**Mus musculus Rab9a – Ras-related protein Rab-9A**

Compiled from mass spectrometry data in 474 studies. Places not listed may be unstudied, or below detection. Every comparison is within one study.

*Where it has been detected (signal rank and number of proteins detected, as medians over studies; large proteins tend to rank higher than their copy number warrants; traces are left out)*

* hepatoma cells: #910 of 8600 (1 study)
* pancreatic cancer cells: #910 of 7100 (1 study)
* cortex: #1000 of 6700 (1 study)
* liver-recruited macrophages: #870 of 4600 (1 study)
* C2C12 cells: #1000 of 6100 (2 studies, 690 to 1300)
* cultured microglia: #1100 of 7000 (1 study)
* mast cells: #1200 of 6600 (1 study)
* late 2-cell embryo: #1000 of 5200 (2 studies, 920 to 1200)
* GT1-7 cells: #920 of 3700 (1 study)
* adipose tissue: #1200 of 6500 (1 study)
* Y1 cells: #920 of 3400 (1 study)
* late 1-cell embryo: #1200 of 5200 (2 studies, 1000 to 1300)
* Neuro-2a cells: #1200 of 5200 (4 studies, 590 to 1600)
* MII oocytes: #1200 of 5200 (3 studies, 1200 to 1400)
* blood myeloid cells: #1300 of 6000 (1 study)
* splenic red pulp macrophages: #1400 of 6400 (1 study)
* primary hepatocytes: #1300 of 4900 (2 studies, 780 to 1800)
* nucleus pulposus: #1200 of 4300 (1 study)
* Hoxb8-derived macrophages: #1300 of 5100 (2 studies, 1200 to 1500)
* alveolar macrophages: #1200 of 4000 (1 study)
* hematopoietic progenitor cells: #1500 of 6600 (1 study)
* lymph node fibroblastic reticular cells: #990 of 2800 (1 study)
* oocytes: #1100 of 3600 (5 studies, 810 to 1500)
* gonadal adipose tissue: #1600 of 6400 (1 study)
* tenocytes: #1600 of 6200 (1 study)
* BV-2 cells: #1600 of 6100 (4 studies, 1200 to 2400)
* morula: #1300 of 4300 (2 studies, 1100 to 1500)
* subcutaneous white adipose tissue: #1600 of 6100 (3 studies, 1400 to 2500)
* bone marrow-derived macrophages: #1600 of 6100 (9 studies, middle half 1200 to 2200)
* 1-cell embryo: #1000 of 2500 (1 study)
* renal proximal tubule cells: #930 of 2000 (1 study)
* blastocyst: #1400 of 4400 (3 studies, 580 to 1500)
* femur: #1600 of 6200 (1 study)
* pelvis: #1600 of 6100 (1 study)
* peritoneal macrophages: #1700 of 6800 (1 study)
* Hoxb8-derived neutrophils: #1300 of 3900 (1 study)
* 8-cell embryo: #1400 of 3900 (2 studies, 1300 to 1400)
* mini-oocytes: #1700 of 6000 (1 study)
* bone marrow inflammatory monocytes: #1800 of 6700 (1 study)
* forearm bone: #1800 of 6400 (1 study)
* 4-cell embryo: #1000 of 2000 (3 studies, 940 to 1200)
* bone marrow-derived dendritic cells (Mus musculus with Murine coronavirus): #1100 of 2600 (1 study)
* pluripotent stem cells: #1900 of 7000 (1 study)
* visceral adipose tissue: #1800 of 6300 (2 studies, 1600 to 2000)
* neural stem cells: #1400 of 4000 (3 studies, 1300 to 2100)
* leukemia stem cells: #1800 of 6100 (2 studies, 1600 to 2000)
* full-grown oocytes: #1300 of 3200 (2 studies, 1200 to 1400)
* subcutaneous adipose tissue: #1800 of 6200 (2 studies, 1800 to 1900)
* liver: #1700 of 5100 (73 studies, middle half 1300 to 2000)
* gonadal white adipocytes: #2100 of 7600 (1 study)
* spinal cord macrophages: #2200 of 8400 (1 study)
* hepatocytes: #1700 of 5300 (4 studies, 460 to 2100)
* brown adipose tissue: #1600 of 4700 (7 studies, 1200 to 2500)
* gastruloids: #1700 of 5000 (1 study)
* neuroblastoma tumor: #2200 of 8200 (2 studies, 2200 to 2300)
* AML12 cells: #1900 of 5600 (2 studies, 1800 to 1900)
* astrocytes: #2100 of 6800 (2 studies, 1500 to 2600)
* hippocampal neurons: #2100 of 7300 (2 studies, 1400 to 2800)
* Hoxb8 progenitor cells: #1700 of 4800 (1 study)
* metaphase II oocytes: #1000 of 1600 (1 study)
* large intestine: #2200 of 7300 (1 study)
* embryonic fibroblasts: #2000 of 5900 (22 studies, middle half 1600 to 2300)
* 2-cell embryo: #1200 of 2200 (1 study)
* oocytes and preimplantation embryos: #1300 of 2600 (1 study)
* kidney glomerulus: #2400 of 8800 (1 study)
* 3T3-L1 adipocytes: #1400 of 3000 (1 study)
* MEF cells: #1900 of 5100 (1 study)
* γδT17 cells: #2100 of 6100 (1 study)
* Hepa 1-6 cells: #2400 of 7800 (1 study)
* calvarial osteoblasts: #1900 of 4800 (1 study)
* pancreas: #2400 of 7400 (2 studies, 1700 to 3000)
* AML cells: #2100 of 5600 (1 study)
* colon epithelium (Mus musculus with Citrobacter rodentium): #2200 of 6300 (1 study)
* embryonic stem cells: #2000 of 5100 (22 studies, middle half 1500 to 2300)
* spinal cord stem cell cultures: #2000 of 4900 (1 study)
* CGR8 cells: #2200 of 6000 (1 study)
* MIN6 cells: #2700 of 8300 (1 study)
* macrophages: #2200 of 5500 (2 studies, 1200 to 3200)
* dorsal root ganglion macrophages: #1300 of 1900 (1 study)
* hypothalamus: #2300 of 6200 (6 studies, 1400 to 3100)
* kidney: #2300 of 5900 (16 studies, middle half 2100 to 2900)
* cerebellum: #2400 of 6600 (5 studies, 1800 to 4200)
* embryo: #2200 of 5400 (2 studies, 1100 to 3300)
* primary neurons: #2900 of 9200 (1 study)
* liver sinusoidal endothelial cells: #2400 of 6500 (1 study)
* gastric epithelial cells: #2000 of 4400 (1 study)
* microglia: #2400 of 6000 (7 studies, 680 to 3300)
* bone marrow-derived dendritic cells: #1700 of 2900 (2 studies, 1100 to 2200)
* pancreatic epithelial cells: #2300 of 5400 (1 study)
* immortalized bone marrow-derived macrophages: #2100 of 4800 (4 studies, 1600 to 2800)
* C2C12 myotubes: #1900 of 3800 (3 studies, 1600 to 2300)
* glomerulus: #2500 of 6200 (4 studies, 1400 to 2700)
* cardiomyocytes: #2400 of 5800 (2 studies, 1900 to 2900)
* pancreatic cancer organoids: #2200 of 5100 (1 study)
* IMG microglial cells: #2800 of 7700 (2 studies, 2500 to 3100)
* cortical cultures (Mus musculus with Human alphaherpesvirus 1): #2000 of 4100 (1 study)
* glomeruli: #3200 of 9700 (1 study)
* colon epithelial cells: #2600 of 6800 (3 studies, 2400 to 2800)
* NIH-3T3 cells: #2200 of 4900 (5 studies, 1300 to 2900)
* hippocampus: #2500 of 6000 (17 studies, middle half 2100 to 3000)
* cortical cultures: #2100 of 4200 (1 study)
* nucleus accumbens: #2400 of 5400 (1 study)
* J774A.1 cells: #2500 of 5900 (1 study)
* fibroblasts: #2600 of 6400 (2 studies, 2000 to 3200)
* peritoneal mast cells: #2200 of 4700 (1 study)
* cancer-associated fibroblasts: #2400 of 5500 (1 study)
* spermatocytes: #2700 of 7000 (1 study)
* small cell lung cancer cells: #2500 of 5700 (1 study)
* brainstem: #2300 of 5000 (2 studies, 2200 to 2500)
* preosteoclasts: #2400 of 5600 (1 study)
* NCU10K cells: #2000 of 3600 (1 study)
* cultured hippocampal neurons: #2200 of 4400 (1 study)
* cortical neurons: #2500 of 5800 (6 studies, 1600 to 5200)
* pericytes: #2400 of 5000 (1 study)
* spermatogonia: #2600 of 5900 (2 studies, 2200 to 3000)
* ovary: #2800 of 6900 (2 studies, 2400 to 3200)
* paw skin: #2800 of 6900 (2 studies, 2400 to 3200)
* lung: #2700 of 6600 (11 studies, middle half 1900 to 3000)
* lung neutrophils: #2200 of 4200 (1 study)
* inhibitory forebrain neurons: #2100 of 3800 (1 study)
* cerebral cortex: #2800 of 6700 (8 studies, middle half 2200 to 4000)
* BMA3.1A7 cells: #2500 of 5500 (1 study)
* retina: #2700 of 6100 (5 studies, 2100 to 4500)
* bone marrow: #3000 of 7600 (2 studies, 2200 to 3800)
* brain: #2600 of 5800 (26 studies, middle half 2300 to 2900)
* spleen: #3100 of 7800 (8 studies, middle half 2700 to 3900)
* activated B cells: #3100 of 7800 (2 studies, 2800 to 3300)
* ventral tegmental area: #2000 of 3200 (1 study)
* heart: #2400 of 4800 (10 studies, middle half 2400 to 2800)
* natural killer cells: #2400 of 4600 (2 studies, 1600 to 3200)
* intestinal organoids: #2600 of 5300 (2 studies, 2000 to 3200)
* LM3 cells: #2700 of 5800 (1 study)
* small intestine epithelium: #2300 of 4200 (2 studies, 2100 to 2600)
* right ventricle: #2500 of 4800 (2 studies, 2200 to 2700)
* skin fibroblasts: #2600 of 5400 (1 study)
* ML-1 cells: #3000 of 7000 (1 study)
* epididymal white adipose tissue: #2500 of 4800 (3 studies, 1100 to 3300)
* pre-B cells: #2000 of 3000 (2 studies, 1900 to 2000)
* cortico-hippocampal neurons: #2200 of 3800 (1 study)
* podocytes: #3100 of 7400 (1 study)
* liver endothelial cells: #2300 of 4100 (1 study)
* CLU177 cells: #2300 of 4100 (1 study)
* intestinal epithelial cells: #3100 of 7300 (1 study)
* primary myoblasts: #2300 of 4100 (1 study)
* sciatic nerve: #3100 of 7000 (3 studies, 1800 to 3500)
* naive CD4+ T cells: #2400 of 4200 (2 studies)
* aorta: #2400 of 4200 (2 studies)
* midbrain: #2700 of 5100 (1 study)
* embryo head: #3200 of 7400 (1 study)
* CD4+ T cells: #3000 of 6600 (4 studies, 2300 to 3800)
* skeletal muscle: #3300 of 7500 (2 studies, 3200 to 3300)
* embryonic cerebral cortex: #3000 of 6200 (2 studies, 2900 to 3000)
* kidney tubules: #2900 of 6100 (2 studies, 2600 to 3300)
* immortalized macrophages: #2700 of 4900 (1 study)
* mIMCD3 cells: #2800 of 5400 (1 study)
* peritoneal exudate cells: #2600 of 4700 (1 study)
* corpus callosum: #2700 of 5100 (2 studies, 2300 to 3100)
* spleen B cells: #2900 of 5900 (2 studies, 2900 to 3000)
* left ventricle: #2700 of 4800 (3 studies, 2300 to 2800)
* intestine: #3400 of 7800 (2 studies, 2500 to 4200)
* cytotoxic T cells: #3200 of 6700 (4 studies, 2700 to 3300)
* colon: #3600 of 8800 (3 studies, 2900 to 3700)
* RAW264.7 cells: #2700 of 4900 (3 studies, 1900 to 2900)
* brain endothelial cells: #3100 of 6400 (2 studies, 2700 to 3500)
* lung fibroblasts: #3300 of 7100 (1 study)
* cardiac outflow tract: #3100 of 6200 (1 study)
* MutuDC cells: #3100 of 6400 (1 study)
* spinal cord: #2800 of 5300 (2 studies, 2200 to 3500)
* muscle-tendon junction: #2300 of 3400 (1 study)
* tendon: #2400 of 3600 (1 study)
* bone marrow neutrophils: #2500 of 4100 (2 studies, 2400 to 2700)
* marginal zone B cells: #2800 of 4900 (1 study)
* splenic marginal zone B cells: #2800 of 4900 (1 study)
* CD8+ T cells: #3200 of 6800 (10 studies, middle half 2800 to 3900)
* thymus: #3500 of 7900 (2 studies, 3400 to 3700)
* striatum: #3200 of 6500 (5 studies, 2300 to 4800)
* fetal liver HSPCs: #2500 of 3800 (1 study)
* thalamus: #3800 of 8800 (1 study)
* stomach: #3500 of 7700 (3 studies, 1700 to 3800)
* bone marrow pro/pre-B cells: #2600 of 4200 (1 study)
* iKras PDAC cells: #2900 of 5100 (1 study)
* activated splenocytes: #2900 of 5000 (1 study)
* small intestine: #3200 of 6000 (2 studies, 2700 to 3600)
* circle of Willis: #2600 of 4000 (1 study)
* blood progenitor cells: #3700 of 8300 (1 study)
* T cells: #3400 of 6800 (2 studies, 3300 to 3600)
* pancreatic islets: #3500 of 7200 (4 studies, 2500 to 5200)
* calvaria: #2800 of 4600 (1 study)
* lung tumor: #3200 of 5500 (1 study)
* testis: #3800 of 7800 (4 studies, 1700 to 4200)
* Th2 cells: #3600 of 7200 (2 studies, 3300 to 3900)
* diaphragm: #3300 of 6100 (1 study)
* soleus muscle: #2900 of 4500 (2 studies, 2800 to 2900)
* bEnd.3 cells: #3100 of 5300 (2 studies, 3000 to 3300)
* retinal progenitor cells: #3000 of 4700 (1 study)
* thoracic aorta: #3900 of 7900 (1 study)
* sperm: #3000 of 4700 (2 studies, 2600 to 3500)
* dorsal root ganglion: #3900 of 7900 (3 studies, 2000 to 4300)
* bone marrow monocytes: #2800 of 4100 (1 study)
* head: #3400 of 5800 (1 study)
* distal colon: #3500 of 6000 (1 study)
* cortical neurons (Mus musculus with West Nile virus): #3200 of 4800 (1 study)
* heart left ventricle: #3300 of 5000 (1 study)
* Paneth cells: #3100 of 4600 (1 study)
* prefrontal cortex: #3500 of 5600 (4 studies, 2900 to 4000)
* lung adenocarcinoma cells: #3500 of 5500 (1 study)
* ileum: #3700 of 6100 (1 study)
* lymph node T cells: #4100 of 7000 (1 study)
* B cells: #3800 of 6000 (3 studies, 2100 to 4000)
* proximal colon: #3800 of 5900 (1 study)
* B16 cells: #3700 of 5600 (1 study)
* neural retina: #4000 of 6200 (2 studies, 3300 to 4700)
* Ba/F3 cells: #3800 of 5700 (1 study)
* forebrain: #4400 of 7600 (1 study)
* spinal cord neural stem cells: #3800 of 5400 (1 study)
* B16-F10 cells: #4800 of 7400 (1 study)
* mammary xenograft tumor (Homo sapiens with Mus musculus): #5600 of 8100 (1 study)

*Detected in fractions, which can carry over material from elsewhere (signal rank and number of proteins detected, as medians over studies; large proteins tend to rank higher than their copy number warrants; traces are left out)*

* hepatic stellate cells, membranes: #560 of 3900 (1 study)
* bone marrow-derived macrophages, phagosomes: #500 of 2100 (1 study)
* GT1-7 cells, light organelle pellet: #640 of 3500 (1 study)
* liver, nuclear extract: #880 of 6500 (1 study)
* mesothelial cells, membranes: #1100 of 6000 (1 study)
* RAW264.7 cells, phagosomes: #750 of 2800 (1 study)
* GT1-7 cells, mitochondria: #840 of 3400 (1 study)
* brain microvessels, microvascular fragments: #1400 of 9100 (1 study)
* C2C12 cells, cytoplasm: #1300 of 6900 (1 study)
* small intestinal epithelial cells, membranes: #1300 of 6400 (1 study)
* kidney, nuclear extract: #1500 of 7200 (1 study)
* stem cells, chromatin: #1100 of 4300 (1 study)
* liver, cytoplasm: #1600 of 6600 (1 study)
* bone marrow, membranes: #1900 of 8500 (1 study)
* lung, nuclear extract: #1800 of 7400 (1 study)
* bone marrow, cytoplasm: #2300 of 8000 (1 study)

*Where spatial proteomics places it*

* endoplasmic reticulum: cortical neurons

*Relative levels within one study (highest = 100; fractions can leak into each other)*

* cultured microglia 100, BV-2 cells 62, microglia 11
* liver 100, kidney 59, brain 55
* liver 100, lung 86, gonadal adipose tissue 82, subcutaneous white adipose tissue 82, down to skeletal muscle 26
* paw skin 100, dorsal root ganglion 77, dorsal spinal cord 68, sciatic nerve 47
* fractions of 4T1 cells: small extracellular vesicles 100, large extracellular vesicles 55, blebbisomes 37, motile vesicles 36, down to 2800 g pellet 25

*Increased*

* LPS + IL-4 stimulation vs naive — primary B cells from mouse lymph nodes, activated in culture — 1.8-fold (n=3)
* TLR9 ligand added vs none, in wild-type B cells stimulated with anti-IgM and anti-CD40 — splenic CD23+ B cells from mice, purified and stimulated in vitro — 1.3-fold (n=4)
* TLR9 ligand added vs none, in Rock1 knockout B cells stimulated with anti-IgM and anti-CD40 — splenic CD23+ B cells from mice, purified and stimulated in vitro — 1.4-fold (n=4)
* anti-CD40 (40 h) vs naive — B cells purified from lymph nodes of adult C57BL/6 mice — 1.5-fold (n=3)
* mTOR inhibitor (5 days) vs normal E4.5 — single pre-implantation mouse embryos — 1.6-fold (n=4)
* Ant2 knockout vs wild type — CD8 T cells from spleen of mice — quantified only in Ant2 knockout (n=5)
* 8 weeks high-fat diet vs 8 weeks regular chow — epididymal visceral white adipose tissue of mice — 3.8-fold (n=5)
* 4 weeks high-fat diet then 4 weeks chow vs 8 weeks regular chow — epididymal visceral white adipose tissue of mice — 2.6-fold (n=5)
* day 4 neutrophils vs day 0 progenitors, control cells — neutrophils differentiated from mouse Hoxb8 cells for 4 days vs mouse Hoxb8 cell-derived progenitors, before differentiation — 1.6-fold (n=3)
* differentiated enterocyte-like state (Wnt inhibition with IWP-2) vs crypt-like state (Wnt stimulation with CHIR99021) — mini-gut organoids grown from mouse Lgr5+ intestinal stem cells in Matrigel — 2.1-fold (n=3)
* differentiated (Wnt inhibition, IWP-2) vs crypt-like (Wnt stimulation, CHIR99021) — mini-gut organoids grown in Matrigel from mouse Lgr5+ intestinal stem cells — 2.1-fold (n=3)
* 450 mOsm/l medium vs 350 mOsm/l control, both at 37 °C — quiescent primary lung fibroblasts from mice, grown to confluence in culture — 1.4-fold (n=2)
* day 21 vs day 7 of osteogenic differentiation — matrix vesicles isolated from extracellular matrix of MC3T3-E1 mouse osteoblast cultures — 2.2-fold (n=3)
* osmotic stress (sucrose 450 mosm/L, 24 h) vs control medium, both mock transfected — mouse embryonic fibroblast (MEF) cells — 2.2-fold (n=5)
* osmotic stress (sucrose 450 mosm/L, 24 h) vs control medium, both Bpgm knockdown — mouse embryonic fibroblast (MEF) cells — 1.9-fold (n=5)
* E15.5 vs E14 — neocortex lysate of CD-1 mice — 1.7-fold (n=3)
* round spermatids vs late diplotene spermatocytes — sorted male germ cells from mouse testis — quantified only in Round spermatids (n=3)
* high-fat diet vs control diet — subcutaneous white adipose tissue of adult male C57BL/6 mice — 1.6-fold (n=6)
* human aromatase overexpression (AROM+) vs wild type — testis of 11-month-old male mice — 1.7-fold (n=3)
* Mov10l1 conditional knockout vs littermate control — testes of adult mice — 1.5-fold (n=5)

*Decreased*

* XO vs XX wild type — female 1.8 XX mouse embryonic stem cells — 2-fold (n=6)
* heterozygous Chchd10 mutant knock-in vs wild type — heart tissue of mice — 1.3-fold (n=4)
* Rbm20 R636Q knock-in vs wild type — NP-40 soluble fraction of left ventricles of 14-17 week old mice — 1.4-fold (n=6)
* Pam3CSK4 priming then transfected Kdo2-lipid A vs untreated — immortalized bone-marrow-derived macrophages from mice — 2.9-fold (n=3)
* Pam3CSK4 priming then transfected lipid IVa vs untreated — immortalized bone-marrow-derived macrophages from mice — 2.1-fold (n=3)
* LPS (6 h) vs untreated — immortalized mouse macrophages (wild type) — 1.8-fold (n=3)
* ethanol vs untreated, in wild-type cells — mouse kidney medullary (KM) cells — quantified only in WT untreated (n=3)
* AML1-ETO-driven vs MLL-AF9-driven leukemia — leukemia stem cell-enriched GFP+Kit+ bone marrow cells from mice transplanted with LSK cells transduced with an oncogene — 1.6-fold (n=4)
* hepatocyte Tsc1 knockout with RagA GTP vs wild type — livers of adult female mice after 24 h fasting — 1.4-fold (n=4)
* advanced NASH (fibrotic) vs normal — liver of mice — 1.5-fold (n=8)
* cycloheximide vs control — mouse NIH/3T3 fibroblasts — 1.7-fold (n=4)
* pathogenic Th2 (TSLP + anti-GITR) vs classical Th2 polarisation, in HDAC1 knockout cells — in vitro polarised CD4+ T cells from spleen and lymph nodes of mice — 1.3-fold (n=4)

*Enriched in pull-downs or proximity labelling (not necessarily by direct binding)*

* LysoTag lysosome IP vs mock IP — anti-HA pull-downs from homozygous VPS35 D620N knock-in mouse embryonic fibroblasts — 4.8-fold (n=6)
* TMEM192-3xHA Lyso-IP vs TMEM192-2xFlag control IP — lysosomal immunoprecipitates from doxycycline-inducible Cas9 mouse embryonic fibroblasts expressing TMEM192 tags — 2-fold (n=4)
* LysoTag (L+) lysosome IP vs control (L-) IP — lysosome immunoprecipitates from liver of adult mice — 80-fold (n=3)
* TMEM192-3xHA anti-HA LysoIP vs untagged background, cells without human APOE — anti-HA lysosome immunoprecipitates from mouse Neuro-2a neuroblastoma cells — 9.2-fold (n=3)
* TMEM192-3xHA anti-HA LysoIP vs untagged background, cells expressing human APOE3 — anti-HA lysosome immunoprecipitates from mouse Neuro-2a neuroblastoma cells — 10-fold (n=3)
* TMEM192-3xHA anti-HA LysoIP vs untagged background, cells expressing human APOE4 — anti-HA lysosome immunoprecipitates from mouse Neuro-2a neuroblastoma cells — 12-fold (n=3)

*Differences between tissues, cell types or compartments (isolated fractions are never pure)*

* MoVes vs small EVs — extracellular vesicles from mouse 4T1 breast cancer cells — 2.3-fold lower (n=3)
* MoVes vs large EVs — extracellular vesicles from mouse 4T1 breast cancer cells — 1.6-fold lower (n=3)
* BFP-positive vs reporter-negative cells — FACS-sorted cells from mouse embryonic stem cell-derived gastruloids — 1.9-fold higher (n=3)
* kidney vs liver, ZT4 — Mus musculus nuclear extract — 1.7-fold lower (n=3)
* kidney vs liver, ZT7 — Mus musculus nuclear extract — 2.1-fold lower (n=3)
* kidney vs liver, ZT10 — Mus musculus nuclear extract — 2.5-fold lower (n=3)
* liver vs brain — Mus musculus — 1.8-fold higher (n=2)
* lung vs liver, ZT7 — Mus musculus nuclear extract — 1.6-fold lower (n=3)
* lung vs liver, ZT10 — Mus musculus nuclear extract — 2.4-fold lower (n=3)
* TIS vs parental cell lysate — Mus musculus T-cell blasts — 12-fold higher (n=3)

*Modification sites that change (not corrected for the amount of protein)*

* Y148 phosphotyrosine (Q9R0M6): Fgfr2 lacking exon 18 vs full-length Fgfr2 — mouse NMuMG mammary epithelial cells stably expressing the indicated construct — 7.4-fold higher (n=3)